Glycoprotein 130 (gp130), Gallus gallus

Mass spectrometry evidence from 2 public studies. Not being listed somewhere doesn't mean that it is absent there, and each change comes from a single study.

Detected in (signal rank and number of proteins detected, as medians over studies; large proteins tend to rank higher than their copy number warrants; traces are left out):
- blood plasma; #97 of 160 (1 study)

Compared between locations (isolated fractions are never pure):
- migrasomes (collagen) vs cell body, in Gallus gallus embryo cells: 2.6× higher (n=3)
- migrasomes (trypsin) vs cell body, in Gallus gallus embryo cells: 2.4× higher (n=2)